## Bos taurus Guanine nucleotide-binding protein G(T) subunit gamma-T1 (GNGT1)

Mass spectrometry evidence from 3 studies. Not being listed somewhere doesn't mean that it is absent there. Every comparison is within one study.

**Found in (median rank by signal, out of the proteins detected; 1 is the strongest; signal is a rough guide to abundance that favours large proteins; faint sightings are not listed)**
• vitreous humor — no. 280 of 1200 (1 study)

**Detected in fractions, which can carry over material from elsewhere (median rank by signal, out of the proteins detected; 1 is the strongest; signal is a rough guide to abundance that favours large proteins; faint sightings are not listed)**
• retinal rod outer segment discs, soluble fraction — no. 1 of 140 (1 study)
• retinal rod outer segment discs, membranes — no. 4 of 380 (1 study)
• rod outer segments, membranes — no. 26 of 2900 (1 study)